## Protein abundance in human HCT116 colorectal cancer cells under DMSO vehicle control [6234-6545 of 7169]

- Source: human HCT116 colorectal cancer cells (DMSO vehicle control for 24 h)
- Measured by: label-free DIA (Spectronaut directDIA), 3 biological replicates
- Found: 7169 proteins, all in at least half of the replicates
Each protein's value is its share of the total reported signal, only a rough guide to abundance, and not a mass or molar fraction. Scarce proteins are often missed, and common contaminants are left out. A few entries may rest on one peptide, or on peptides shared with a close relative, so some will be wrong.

| Symbol | Accession | Protein name | Abundance (ppm) | Seen in |
| --- | --- | --- | --- | --- |
| PACS2 | Q86VP3 | Phosphofurin acidic cluster sorting protein 2 | 6.1 | 3/3 |
| ERCC4 | Q92889 | DNA repair endonuclease XPF | 6.1 | 3/3 |
| TRAPPC10 | P48553 | Trafficking protein particle complex subunit 10 | 6.1 | 3/3 |
| TMEM50B | P56557 | Transmembrane protein 50B | 6.1 | 3/3 |
| SAMD9 | Q5K651 | Sterile alpha motif domain-containing protein 9 | 6.1 | 3/3 |
| ABL2 | P42684 | Tyrosine-protein kinase ABL2 | 6.1 | 3/3 |
| EIF1AD | Q8N9N8 | Probable RNA-binding protein EIF1AD | 6.1 | 3/3 |
| CEP95 | Q96GE4 | Centrosomal protein of 95 kDa | 6.1 | 3/3 |
| GPAT2 | Q6NUI2 | Glycerol-3-phosphate acyltransferase 2, mitochondrial | 6.1 | 3/3 |
| HLA-E | P13747 | HLA class I histocompatibility antigen, alpha chain E | 6.1 | 3/3 |
| WDSUB1 | Q8N9V3 | WD repeat, SAM and U-box domain-containing protein 1 | 6.1 | 3/3 |
| CD99 | P14209 | CD99 antigen | 6.1 | 3/3 |
| ALKBH8 | Q96BT7 | tRNA (carboxymethyluridine(34)-5-O)-methyltransferase ALKBH8 | 6.1 | 3/3 |
| GET1 | O00258 | Guided entry of tail-anchored proteins factor 1 | 6.1 | 3/3 |
| PTPN3 | P26045 | Tyrosine-protein phosphatase non-receptor type 3 | 6.1 | 3/3 |
| WDR91 | A4D1P6 | WD repeat-containing protein 91 | 6.1 | 3/3 |
| NFRKB | Q6P4R8 | Nuclear factor related to kappa-B-binding protein | 6 | 3/3 |
| ITSN1 | Q15811 | Intersectin-1 | 6 | 3/3 |
| ARHGAP26 | Q9UNA1 | Rho GTPase-activating protein 26 | 6 | 3/3 |
| GMIP | Q9P107 | GEM-interacting protein | 6 | 3/3 |
| CASKIN2 | Q8WXE0 | Caskin-2 | 6 | 3/3 |
| KRT20 | P35900 | Keratin, type I cytoskeletal 20 | 6 | 3/3 |
| VPS13D | Q5THJ4 | Intermembrane lipid transfer protein VPS13D | 6 | 3/3 |
| RNF170 | Q96K19 | E3 ubiquitin-protein ligase RNF170 | 6 | 3/3 |
| NCOA3 | Q9Y6Q9 | Nuclear receptor coactivator 3 | 6 | 3/3 |
| PPP1R12C | Q9BZL4 | Protein phosphatase 1 regulatory subunit 12C | 6 | 3/3 |
| ACP6 | Q9NPH0 | Lysophosphatidic acid phosphatase type 6 | 6 | 3/3 |
| UBXN8 | O00124 | UBX domain-containing protein 8 | 6 | 3/3 |
| AGFG2 | O95081 | Arf-GAP domain and FG repeat-containing protein 2 | 6 | 3/3 |
| GMCL1 | Q96IK5 | Germ cell-less protein-like 1 | 6 | 3/3 |
| LSM11 | P83369 | U7 snRNA-associated Sm-like protein LSm11 | 5.9 | 3/3 |
| KNOP1 | Q1ED39 | Lysine-rich nucleolar protein 1 | 5.9 | 3/3 |
| TERF1 | P54274 | Telomeric repeat-binding factor 1 | 5.9 | 3/3 |
| PLAU | P00749 | Urokinase-type plasminogen activator | 5.9 | 3/3 |
| OSMR | Q99650 | Oncostatin-M-specific receptor subunit beta | 5.9 | 3/3 |
| TTC7A | Q9ULT0 | Tetratricopeptide repeat protein 7A | 5.9 | 3/3 |
| HIGD2A | Q9BW72 | HIG1 domain family member 2A, mitochondrial | 5.9 | 3/3 |
| DERPC | P0CG12 | Decreased expression in renal and prostate cancer protein | 5.9 | 3/3 |
| ZDHHC5 | Q9C0B5 | Palmitoyltransferase ZDHHC5 | 5.9 | 3/3 |
| SP3 | Q02447 | Transcription factor Sp3 | 5.9 | 3/3 |
| MAZ | P56270 | Myc-associated zinc finger protein | 5.9 | 3/3 |
| NLGN4X/NLGN1/NLGN4Y/… | Q8N0W4 | Neuroligin-4, X-linked | 5.9 | 3/3 |
| CLK2 | P49760 | Dual specificity protein kinase CLK2 | 5.9 | 3/3 |
| KLHL7 | Q8IXQ5 | Kelch-like protein 7 | 5.9 | 3/3 |
| PGS1 | Q32NB8 | CDP-diacylglycerol--glycerol-3-phosphate 3-phosphatidyltransferase, mitochondrial | 5.9 | 3/3 |
| CDCA7L | Q96GN5 | Cell division cycle-associated 7-like protein | 5.9 | 3/3 |
| FAM234A | Q9H0X4 | Protein FAM234A | 5.8 | 3/3 |
| DDA1 | Q9BW61 | DET1- and DDB1-associated protein 1 | 5.8 | 3/3 |
| GRAMD1A | Q96CP6 | Protein Aster-A | 5.8 | 3/3 |
| KLHL36 | Q8N4N3 | Kelch-like protein 36 | 5.8 | 3/3 |
| ALG3 | Q92685 | Dol-P-Man:Man(5)GlcNAc(2)-PP-Dol alpha-1,3-mannosyltransferase | 5.8 | 3/3 |
| MROH6 | A6NGR9 | Maestro heat-like repeat-containing protein family member 6 | 5.8 | 3/3 |
| EXTL3 | O43909 | Exostosin-like 3 | 5.8 | 3/3 |
| SZRD1 | Q7Z422 | SUZ RNA-binding domain-containing | 5.8 | 3/3 |
| SLC49A4 | Q96SL1 | Solute carrier family 49 member 4 | 5.8 | 3/3 |
| PRELID3B | Q9Y3B1 | PRELI domain containing protein 3B | 5.8 | 2/3 |
| WDR47 | O94967 | WD repeat-containing protein 47 | 5.8 | 3/3 |
| UEVLD | Q8IX04 | Ubiquitin-conjugating enzyme E2 variant 3 | 5.8 | 3/3 |
| BPGM | P07738 | Bisphosphoglycerate mutase | 5.8 | 3/3 |
| IPPK | Q9H8X2 | Inositol-pentakisphosphate 2-kinase | 5.8 | 3/3 |
| RP9 | Q8TA86 | Retinitis pigmentosa 9 protein | 5.8 | 3/3 |
| MIB1 | Q86YT6 | E3 ubiquitin-protein ligase MIB1 | 5.8 | 3/3 |
| KIRREL1 | Q96J84 | Kin of IRRE-like protein 1 | 5.8 | 3/3 |
| OPTN | Q96CV9 | Optineurin | 5.8 | 3/3 |
| KANK2 | Q63ZY3 | KN motif and ankyrin repeat domain-containing protein 2 | 5.8 | 3/3 |
| ATG4A | Q8WYN0 | Cysteine protease ATG4A | 5.8 | 3/3 |
| FN3K | Q9H479 | Fructosamine-3-kinase | 5.7 | 3/3 |
| GAS6 | Q14393 | Growth arrest-specific protein 6 | 5.7 | 3/3 |
| FBXO42 | Q6P3S6 | F-box only protein 42 | 5.7 | 3/3 |
| FAM111A | Q96PZ2 | Serine protease FAM111A | 5.7 | 3/3 |
| PRDM10 | Q9NQV6 | PR domain zinc finger protein 10 | 5.7 | 3/3 |
| AEBP2 | Q6ZN18 | Zinc finger protein AEBP2 | 5.7 | 3/3 |
| HPSE | Q9Y251 | Heparanase | 5.7 | 3/3 |
| ZMAT2 | Q96NC0 | Zinc finger matrin-type protein 2 | 5.7 | 3/3 |
| SVIL | O95425 | Supervillin | 5.7 | 3/3 |
| PIGO | Q8TEQ8 | GPI ethanolamine phosphate transferase 3, catalytic subunit | 5.7 | 3/3 |
| TAOK3 | Q9H2K8 | Serine/threonine-protein kinase TAO3 | 5.7 | 3/3 |
| FPGT | O14772 | Fucose-1-phosphate guanylyltransferase | 5.7 | 3/3 |
| MCRIP1 | C9JLW8 | Mapk-regulated corepressor-interacting protein 1 | 5.7 | 2/3 |
| AGTPBP1 | Q9UPW5 | Cytosolic carboxypeptidase 1 | 5.7 | 3/3 |
| PTTG1/PTTG2 | O95997 | Securin | 5.7 | 3/3 |
| GPATCH4 | Q5T3I0 | G patch domain-containing protein 4 | 5.6 | 3/3 |
| POLR3H | Q9Y535 | DNA-directed RNA polymerase III subunit RPC8 | 5.6 | 3/3 |
| NR1D1/NR1D2 | P20393 | Nuclear receptor subfamily 1 group D member 1 | 5.6 | 3/3 |
| AFF4 | Q9UHB7 | AF4/FMR2 family member 4 | 5.6 | 3/3 |
| REXO4 | Q9GZR2 | RNA exonuclease 4 | 5.6 | 3/3 |
| SERINC1 | Q9NRX5 | Serine incorporator 1 | 5.6 | 3/3 |
| FAM210B | Q96KR6 | Protein FAM210B, mitochondrial | 5.6 | 3/3 |
| TIPIN | Q9BVW5 | TIMELESS-interacting protein | 5.6 | 3/3 |
| RYBP | Q8N488 | RING1 and YY1-binding protein | 5.6 | 3/3 |
| CINP | Q9BW66 | Cyclin-dependent kinase 2-interacting protein | 5.6 | 3/3 |
| FAM133B | Q5BKY9 | Protein FAM133B | 5.6 | 3/3 |
| BTBD1 | Q9H0C5 | BTB/POZ domain-containing protein 1 | 5.6 | 3/3 |
| SNX30 | Q5VWJ9 | Sorting nexin-30 | 5.6 | 3/3 |
| TRERF1 | Q96PN7 | Transcriptional-regulating factor 1 | 5.5 | 3/3 |
| GTF2H1 | P32780 | General transcription factor IIH subunit 1 | 5.5 | 3/3 |
| ANKRD22 | Q5VYY1 | Ankyrin repeat domain-containing protein 22 | 5.5 | 3/3 |
| USP33 | Q8TEY7 | Ubiquitin carboxyl-terminal hydrolase 33 | 5.5 | 3/3 |
| PWWP2A | Q96N64 | PWWP domain-containing protein 2A | 5.5 | 3/3 |
| CRACD | Q6ZU35 | Capping protein-inhibiting regulator of actin dynamics | 5.5 | 3/3 |
| NUDT18 | Q6ZVK8 | 8-oxo-dGDP phosphatase NUDT18 | 5.5 | 3/3 |
| UBP1 | Q9NZI7 | Upstream-binding protein 1 | 5.5 | 3/3 |
| LRP8 | A0A590UJ57 | Low-density lipoprotein receptor-related protein 8 | 5.5 | 3/3 |
| EP300 | Q09472 | Histone acetyltransferase p300 | 5.5 | 3/3 |
| C2orf49 | Q9BVC5 | Ashwin | 5.5 | 3/3 |
| SLC66A3 | Q8N755 | Solute carrier family 66 member 3 | 5.5 | 3/3 |
| FADS1 | O60427 | Acyl-CoA (8-3)-desaturase | 5.5 | 3/3 |
| JPH1 | Q9HDC5 | Junctophilin-1 | 5.5 | 3/3 |
| CYB5R4 | Q7L1T6 | Cytochrome b5 reductase 4 | 5.5 | 3/3 |
| GPC4 | O75487 | Glypican-4 | 5.5 | 3/3 |
| PSMB10 | P40306 | Proteasome subunit beta type-10 | 5.4 | 2/3 |
| TRAFD1 | O14545 | TRAF-type zinc finger domain-containing protein 1 | 5.4 | 3/3 |
| TTC17 | Q96AE7 | Tetratricopeptide repeat protein 17 | 5.4 | 3/3 |
| UNK | Q9C0B0 | RING finger protein unkempt homolog | 5.4 | 3/3 |
| RBL1 | P28749 | Retinoblastoma-like protein 1 | 5.4 | 3/3 |
| LYRM2 | Q9NU23 | LYR motif-containing protein 2 | 5.4 | 2/3 |
| ZCCHC3 | Q9NUD5 | Zinc finger CCHC domain-containing protein 3 | 5.4 | 3/3 |
| C2CD2L | O14523 | Phospholipid transfer protein C2CD2L | 5.4 | 3/3 |
| ATP11B | Q9Y2G3 | Phospholipid-transporting ATPase IF | 5.4 | 3/3 |
| MFSD1 | Q9H3U5 | Lysosomal dipeptide transporter MFSD1 | 5.4 | 3/3 |
| DCAF12 | Q5T6F0 | DDB1- and CUL4-associated factor 12 | 5.4 | 3/3 |
| MKLN1 | Q9UL63 | Muskelin | 5.4 | 3/3 |
| RALGPS2 | Q86X27 | Ras-specific guanine nucleotide-releasing factor RalGPS2 | 5.4 | 3/3 |
| FURIN | P09958 | Furin | 5.4 | 3/3 |
| DIPK2A | Q8NDZ4 | Divergent protein kinase domain 2A | 5.4 | 3/3 |
| TRAPPC14 | Q8WVR3 | Trafficking protein particle complex subunit 14 | 5.4 | 3/3 |
| ITPRIP | Q8IWB1 | Inositol 1,4,5-trisphosphate receptor-interacting protein | 5.4 | 3/3 |
| CASP4 | P49662 | Caspase-4 | 5.4 | 3/3 |
| TAX1BP1 | Q86VP1 | Tax1-binding protein 1 | 5.4 | 3/3 |
| MT-ND4 | P03905 | NADH-ubiquinone oxidoreductase chain 4 | 5.4 | 3/3 |
| NADSYN1 | Q6IA69 | Glutamine-dependent NAD(+) synthetase | 5.4 | 3/3 |
| RMI1 | Q9H9A7 | RecQ-mediated genome instability protein 1 | 5.3 | 3/3 |
| ITGB6 | P18564 | Integrin beta-6 | 5.3 | 3/3 |
| SLC35D2 | Q76EJ3 | Nucleotide sugar transporter SLC35D2 | 5.3 | 3/3 |
| FIRRM | Q9NSG2 | FIGNL1-interacting regulator of recombination and mitosis | 5.3 | 3/3 |
| FAS | P25445 | Tumor necrosis factor receptor superfamily member 6 | 5.3 | 3/3 |
| CNOT4 | O95628 | CCR4-NOT transcription complex subunit 4 | 5.3 | 3/3 |
| LIMD1 | Q9UGP4 | LIM domain-containing protein 1 | 5.3 | 3/3 |
| KANSL3 | Q9P2N6 | KAT8 regulatory NSL complex subunit 3 | 5.3 | 3/3 |
| TGFBR1 | P36897 | TGF-beta receptor type-1 | 5.3 | 3/3 |
| NGLY1 | Q96IV0 | Peptide-N(4)-(N-acetyl-beta-glucosaminyl)asparagine amidase | 5.3 | 3/3 |
| LITAF | Q99732 | Lipopolysaccharide-induced tumor necrosis factor-alpha factor | 5.3 | 3/3 |
| NIPA1 | Q7RTP0 | Magnesium transporter NIPA1 | 5.3 | 3/3 |
| TRIO | O75962 | Triple functional domain protein | 5.3 | 3/3 |
| BCAP29 | Q9UHQ4 | B-cell receptor-associated protein 29 | 5.3 | 3/3 |
| TNS4 | Q8IZW8 | Tensin-4 | 5.3 | 3/3 |
| ZMYM1 | Q5SVZ6 | Zinc finger MYM-type protein 1 | 5.2 | 3/3 |
| CARMIL2 | Q6F5E8 | Capping protein, Arp2/3 and myosin-I linker protein 2 | 5.2 | 3/3 |
| TRPC4/TRPC5 | Q9UBN4 | Short transient receptor potential channel 4 | 5.2 | 3/3 |
| DTNBP1 | Q96EV8 | Dysbindin | 5.2 | 3/3 |
| BMAL1 | O00327 | Basic helix-loop-helix ARNT-like protein 1 | 5.2 | 3/3 |
| TTYH3 | Q9C0H2 | Protein tweety homolog 3 | 5.2 | 3/3 |
| SLC25A36 | Q96CQ1 | Solute carrier family 25 member 36 | 5.2 | 3/3 |
| QSOX1 | O00391 | Sulfhydryl oxidase 1 | 5.2 | 3/3 |
| MT-CO1 | P00395 | Cytochrome c oxidase subunit 1 | 5.2 | 3/3 |
| SPRED2 | Q7Z698 | Sprouty-related, EVH1 domain-containing protein 2 | 5.2 | 3/3 |
| PTEN | P60484 | Phosphatidylinositol 3,4,5-trisphosphate 3-phosphatase and dual-specificity protein phosphatase PTEN | 5.2 | 3/3 |
| CDIN1 | Q9Y2V0 | CDAN1-interacting nuclease 1 | 5.2 | 3/3 |
| HABP4 | Q5JVS0 | Intracellular hyaluronan-binding protein 4 | 5.2 | 3/3 |
| PGC | P20142 | Gastricsin | 5.1 | 3/3 |
| KIAA0040 | Q15053 | Uncharacterized protein KIAA0040 | 5.1 | 2/3 |
| SLC16A10 | Q8TF71 | Monocarboxylate transporter 10 | 5.1 | 3/3 |
| ADAP1 | O75689 | Arf-GAP with dual PH domain-containing protein 1 | 5.1 | 3/3 |
| TMEM242 | Q9NWH2 | Transmembrane protein 242 | 5.1 | 2/3 |
| GABARAPL1 | Q9H0R8 | Gamma-aminobutyric acid receptor-associated protein-like 1 | 5.1 | 2/3 |
| PCMTD2 | Q9NV79 | Protein-L-isoaspartate O-methyltransferase domain-containing protein 2 | 5.1 | 3/3 |
| CASP2 | P42575 | Caspase-2 | 5.1 | 3/3 |
| CRACR2A | Q9BSW2 | EF-hand calcium-binding domain-containing protein 4B | 5.1 | 2/3 |
| ZNRF2 | Q8NHG8 | E3 ubiquitin-protein ligase ZNRF2 | 5.1 | 3/3 |
| STRADA | Q7RTN6 | STE20-related kinase adapter protein alpha | 5.1 | 3/3 |
| FAM89A | Q96GI7 | Protein FAM89A | 5.1 | 3/3 |
| SGMS1 | Q86VZ5 | Phosphatidylcholine:ceramide cholinephosphotransferase 1 | 5.1 | 3/3 |
| TRIM38 | O00635 | E3 ubiquitin-protein ligase TRIM38 | 5.1 | 3/3 |
| MYOM1 | P52179 | Myomesin-1 | 5.1 | 3/3 |
| IRF6 | O14896 | Interferon regulatory factor 6 | 5 | 3/3 |
| ZNF787 | Q6DD87 | Zinc finger protein 787 | 5 | 3/3 |
| ZNF148 | Q9UQR1 | Zinc finger protein 148 | 5 | 3/3 |
| RIOK3 | O14730 | Serine/threonine-protein kinase RIO3 | 5 | 3/3 |
| BLOC1S4 | Q9NUP1 | Biogenesis of lysosome-related organelles complex 1 subunit 4 | 5 | 3/3 |
| NSD3 | Q9BZ95 | Histone-lysine N-methyltransferase NSD3 | 5 | 3/3 |
| C19orf12 | Q9NSK7 | Protein C19orf12 | 5 | 3/3 |
| SRCAP | Q6ZRS2 | Helicase SRCAP | 5 | 3/3 |
| PIBF1 | Q8WXW3 | Progesterone-induced-blocking factor 1 | 5 | 3/3 |
| TDRKH | Q9Y2W6 | Tudor and KH domain-containing protein | 5 | 3/3 |
| SEC22A | Q96IW7 | Vesicle-trafficking protein SEC22a | 5 | 3/3 |
| ARHGAP11A | Q6P4F7 | Rho GTPase-activating protein 11A | 5 | 3/3 |
| TSPAN14 | Q8NG11 | Tetraspanin-14 | 5 | 3/3 |
| PHF20L1 | A8MW92 | PHD finger protein 20-like protein 1 | 5 | 2/3 |
| PACSIN1 | Q9BY11 | Protein kinase C and casein kinase substrate in neurons protein 1 | 5 | 3/3 |
| RSRC1 | Q96IZ7 | Serine/Arginine-related protein 53 | 5 | 3/3 |
| C6orf89 | Q6UWU4 | Bombesin receptor-activated protein C6orf89 | 5 | 3/3 |
| XXYLT1 | Q8NBI6 | Xyloside xylosyltransferase 1 | 4.9 | 3/3 |
| CCNY | Q8ND76 | Cyclin-Y | 4.9 | 3/3 |
| ODF2 | Q5BJF6 | Outer dense fiber protein 2 | 4.9 | 3/3 |
| BORCS6 | Q96GS4 | BLOC-1-related complex subunit 6 | 4.9 | 3/3 |
| CNTNAP3B | A0A087WUG9 | Contactin-associated protein-like 3B | 4.9 | 3/3 |
| XYLT2 | Q9H1B5 | Xylosyltransferase 2 | 4.9 | 3/3 |
| CLN3 | Q13286 | Battenin | 4.9 | 3/3 |
| UQCC3 | Q6UW78 | Ubiquinol-cytochrome-c reductase complex assembly factor 3 | 4.9 | 3/3 |
| ZCCHC7 | Q8N3Z6 | Zinc finger CCHC domain-containing protein 7 | 4.9 | 3/3 |
| RAB20 | Q9NX57 | Ras-related protein Rab-20 | 4.9 | 3/3 |
| BSDC1 | Q9NW68 | BSD domain-containing protein 1 | 4.9 | 3/3 |
| ERN1 | O75460 | Serine/threonine-protein kinase/endoribonuclease IRE1 | 4.9 | 3/3 |
| CSNK1G2 | P78368 | Casein kinase I isoform gamma-2 | 4.9 | 2/3 |
| TCF7L2 | Q9NQB0 | Transcription factor 7-like 2 | 4.9 | 2/3 |
| ITPKA | P23677 | Inositol-trisphosphate 3-kinase A | 4.9 | 3/3 |
| RNASEH1 | O60930 | Ribonuclease H1 | 4.9 | 3/3 |
| F2RL1 | P55085 | Proteinase-activated receptor 2 | 4.9 | 3/3 |
| DMXL2 | Q8TDJ6 | DmX-like protein 2 | 4.9 | 3/3 |
| PRKAR1B | P31321 | cAMP-dependent protein kinase type I-beta regulatory subunit | 4.9 | 3/3 |
| GIT2 | Q14161 | ARF GTPase-activating protein GIT2 | 4.8 | 3/3 |
| GDAP2 | Q9NXN4 | Ganglioside-induced differentiation-associated protein 2 | 4.8 | 3/3 |
| PRAME | P78395 | Melanoma antigen preferentially expressed in tumors | 4.8 | 3/3 |
| WDFY3 | Q8IZQ1 | WD repeat and FYVE domain-containing protein 3 | 4.8 | 3/3 |
| SCYL3 | Q8IZE3 | Protein-associating with the carboxyl-terminal domain of ezrin | 4.8 | 3/3 |
| ZYG11B | Q9C0D3 | Protein zyg-11 homolog B | 4.8 | 3/3 |
| NFX1 | Q12986 | Transcriptional repressor NF-X1 | 4.8 | 3/3 |
| LTO1 | Q8WV07 | Protein LTO1 homolog | 4.8 | 3/3 |
| ACSM3 | Q53FZ2 | Acyl-coenzyme A synthetase ACSM3, mitochondrial | 4.8 | 3/3 |
| RNF167 | Q9H6Y7 | E3 ubiquitin-protein ligase RNF167 | 4.8 | 2/3 |
| MCRIP2 | Q9BUT9 | MAPK regulated corepressor interacting protein 2 | 4.8 | 3/3 |
| KANSL2 | Q9H9L4 | KAT8 regulatory NSL complex subunit 2 | 4.8 | 3/3 |
| FAM76B | Q5HYJ3 | Protein FAM76B | 4.8 | 3/3 |
| CARD19 | Q96LW7 | Caspase recruitment domain-containing protein 19 | 4.8 | 3/3 |
| ZNF316 | A6NFI3 | Zinc finger protein 316 | 4.8 | 3/3 |
| HGFAC | Q04756 | Hepatocyte growth factor activator serine protease | 4.8 | 3/3 |
| BRF1 | Q92994 | Transcription factor IIIB 90 kDa subunit | 4.8 | 3/3 |
| PEX6 | Q13608 | Peroxisomal ATPase PEX6 | 4.8 | 3/3 |
| CEP20 | Q96NB1 | Centrosomal protein 20 | 4.7 | 3/3 |
| ESRRA | P11474 | Steroid hormone receptor ERR1 | 4.7 | 3/3 |
| TLCD1 | Q96CP7 | TLC domain-containing protein 1 | 4.7 | 3/3 |
| RBMS2 | Q15434 | RNA-binding motif, single-stranded-interacting protein 2 | 4.7 | 3/3 |
| FBH1 | Q8NFZ0 | F-box DNA helicase 1 | 4.7 | 3/3 |
| APEX2 | Q9UBZ4 | DNA-(apurinic or apyrimidinic site) endonuclease 2 | 4.7 | 2/3 |
| THTPA | Q9BU02 | Thiamine-triphosphatase | 4.7 | 2/3 |
| HMGN5 | P82970 | High mobility group nucleosome-binding domain-containing protein 5 | 4.7 | 3/3 |
| ZHX1 | Q9UKY1 | Zinc fingers and homeoboxes protein 1 | 4.7 | 3/3 |
| LIMK1 | P53667 | LIM domain kinase 1 | 4.7 | 3/3 |
| CRY1/CRY2 | Q16526 | Cryptochrome-1 | 4.7 | 3/3 |
| ANO10 | Q9NW15 | Anoctamin-10 | 4.7 | 3/3 |
| R3HDM1 | Q15032 | R3H domain-containing protein 1 | 4.7 | 3/3 |
| CEP85 | Q6P2H3 | Centrosomal protein of 85 kDa | 4.7 | 3/3 |
| TMCO6 | Q96DC7 | Transmembrane and coiled-coil domain-containing protein 6 | 4.7 | 3/3 |
| SLC39A9 | Q9NUM3 | Zinc transporter ZIP9 | 4.7 | 3/3 |
| UNC13B | O14795 | Protein unc-13 homolog B | 4.6 | 3/3 |
| CEP170B | Q9Y4F5 | Centrosomal protein of 170 kDa protein B | 4.6 | 3/3 |
| TBC1D22B | Q9NU19 | TBC1 domain family member 22B | 4.6 | 3/3 |
| MICOS13 | Q5XKP0 | MICOS complex subunit MIC13 | 4.6 | 3/3 |
| RIC1 | Q4ADV7 | Guanine nucleotide exchange factor subunit RIC1 | 4.6 | 3/3 |
| TOPORS | Q9NS56 | E3 ubiquitin-protein ligase Topors | 4.6 | 2/3 |
| MIDEAS | A0A1C7CYX1 | Mitotic deacetylase-associated SANT domain protein | 4.6 | 3/3 |
| KIF14 | Q15058 | Kinesin-like protein KIF14 | 4.6 | 3/3 |
| AMD1 | P17707 | S-adenosylmethionine decarboxylase proenzyme | 4.6 | 3/3 |
| SREBF1 | P36956 | Sterol regulatory element-binding protein 1 | 4.6 | 2/3 |
| PRRC2B | Q5JSZ5 | Protein PRRC2B | 4.6 | 3/3 |
| NEMP1 | O14524 | Nuclear envelope integral membrane protein 1 | 4.6 | 3/3 |
| PIKFYVE | Q9Y2I7 | 1-phosphatidylinositol 3-phosphate 5-kinase | 4.6 | 3/3 |
| ZNF281 | Q9Y2X9 | Zinc finger protein 281 | 4.6 | 3/3 |
| ST6GALNAC4 | Q9H4F1 | Alpha-N-acetyl-neuraminyl-2,3-beta-galactosyl-1,3-N-acetyl-galactosaminide alpha-2,6-sialyltransferase | 4.6 | 3/3 |
| ENPP1 | P22413 | Ectonucleotide pyrophosphatase/phosphodiesterase family member 1 | 4.6 | 3/3 |
| ZDHHC7 | Q9NXF8 | Palmitoyltransferase ZDHHC7 | 4.6 | 3/3 |
| OGFOD2 | Q6N063 | 2-oxoglutarate and iron-dependent oxygenase domain-containing protein 2 | 4.5 | 3/3 |
| TACC2 | O95359 | Transforming acidic coiled-coil-containing protein 2 | 4.5 | 3/3 |
| TRMT13 | Q9NUP7 | tRNA:m(4)X modification enzyme TRM13 homolog | 4.5 | 3/3 |
| CAMK1 | Q14012 | Calcium/calmodulin-dependent protein kinase type 1 | 4.5 | 3/3 |
| CBLC | Q9ULV8 | E3 ubiquitin-protein ligase CBL-C | 4.5 | 3/3 |
| TBC1D8 | O95759 | TBC1 domain family member 8 | 4.5 | 3/3 |
| SYF2 | O95926 | Pre-mRNA-splicing factor SYF2 | 4.5 | 3/3 |
| MTMR3 | Q13615 | Phosphatidylinositol-3,5-bisphosphate 3-phosphatase MTMR3 | 4.5 | 3/3 |
| DCAF16 | Q9NXF7 | DDB1- and CUL4-associated factor 16 | 4.5 | 3/3 |
| TTC13 | Q8NBP0 | Tetratricopeptide repeat protein 13 | 4.5 | 3/3 |
| C3orf38 | Q5JPI3 | Uncharacterized protein C3orf38 | 4.5 | 3/3 |
| MPLKIP | Q8TAP9 | M-phase-specific PLK1-interacting protein | 4.5 | 3/3 |
| OSBPL5 | Q9H0X9 | Oxysterol-binding protein-related protein 5 | 4.5 | 3/3 |
| ERO1B | Q86YB8 | ERO1-like protein beta | 4.5 | 3/3 |
| TRAPPC12 | Q8WVT3 | Trafficking protein particle complex subunit 12 | 4.5 | 3/3 |
| RTEL1 | Q9NZ71 | Regulator of telomere elongation helicase 1 | 4.5 | 3/3 |
| TTC9 | Q92623 | Tetratricopeptide repeat protein 9A | 4.5 | 2/3 |
| HASPIN | Q8TF76 | Serine/threonine-protein kinase haspin | 4.4 | 3/3 |
| RABEP2 | Q9H5N1 | Rab GTPase-binding effector protein 2 | 4.4 | 3/3 |
| EPS8L1 | Q8TE68 | Epidermal growth factor receptor kinase substrate 8-like protein 1 | 4.4 | 3/3 |
| WNT2 | P09544 | Protein Wnt-2 | 4.4 | 2/3 |
| TPCN1 | Q9ULQ1 | Two pore channel protein 1 | 4.4 | 3/3 |
| HYDIN | Q4G0P3 | Hydrocephalus-inducing protein homolog | 4.4 | 2/3 |
| ASRGL1 | Q7L266 | Isoaspartyl peptidase/L-asparaginase | 4.4 | 3/3 |
| TNS3 | Q68CZ2 | Tensin-3 | 4.4 | 3/3 |
| RABGAP1L | Q5R372 | Rab GTPase-activating protein 1-like | 4.4 | 3/3 |
| CNTNAP1 | P78357 | Contactin-associated protein 1 | 4.4 | 3/3 |
| TMC4 | Q7Z404 | Voltage-gated chloride channel TMC4 | 4.4 | 3/3 |
| CNOT8 | Q9UFF9 | CCR4-NOT transcription complex subunit 8 | 4.4 | 3/3 |
| AIDA | Q96BJ3 | Axin interactor, dorsalization-associated protein | 4.4 | 3/3 |
| LYSMD2 | Q8IV50 | LysM and putative peptidoglycan-binding domain-containing protein 2 | 4.4 | 3/3 |
| PTRH1 | Q86Y79 | Peptidyl-tRNA hydrolase | 4.4 | 2/3 |
| RAP1GAP2 | Q684P5 | Rap1 GTPase-activating protein 2 | 4.4 | 3/3 |
| TADA1 | Q96BN2 | Transcriptional adapter 1 | 4.4 | 3/3 |
| ATAT1 | Q5SQI0 | Alpha-tubulin N-acetyltransferase 1 | 4.4 | 3/3 |
| SNX14 | Q9Y5W7 | Sorting nexin-14 | 4.4 | 3/3 |
| SVIP | Q8NHG7 | Small VCP/p97-interacting protein | 4.4 | 3/3 |
| RTL8C | A6ZKI3 | Retrotransposon Gag-like protein 8C | 4.4 | 3/3 |
| MICAL3 | Q7RTP6 | [F-actin]-monooxygenase MICAL3 | 4.3 | 3/3 |
| INPP4A | Q96PE3 | Inositol polyphosphate-4-phosphatase type I A | 4.3 | 3/3 |
| RAD9A | Q99638 | Cell cycle checkpoint control protein RAD9A | 4.3 | 3/3 |
| TUBGCP5 | Q96RT8 | Gamma-tubulin complex component 5 | 4.3 | 3/3 |
| FBXO31 | Q5XUX0 | F-box only protein 31 | 4.3 | 2/3 |
| ADGRG1 | Q9Y653 | Adhesion G-protein coupled receptor G1 | 4.3 | 3/3 |
| JMJD7 | P0C870 | Bifunctional peptidase and (3S)-lysyl hydroxylase JMJD7 | 4.3 | 3/3 |
| MAGI1 | Q96QZ7 | Membrane-associated guanylate kinase, WW and PDZ domain-containing protein 1 | 4.3 | 3/3 |
| WDR81 | Q562E7 | WD repeat-containing protein 81 | 4.3 | 3/3 |
| CGGBP1 | Q9UFW8 | CGG triplet repeat-binding protein 1 | 4.3 | 3/3 |
| ZNF768 | Q9H5H4 | Zinc finger protein 768 | 4.3 | 3/3 |
| PLA2G15 | Q8NCC3 | Lysosomal phospholipase A and acyltransferase | 4.2 | 3/3 |
| MT-ND3 | P03897 | NADH-ubiquinone oxidoreductase chain 3 | 4.2 | 3/3 |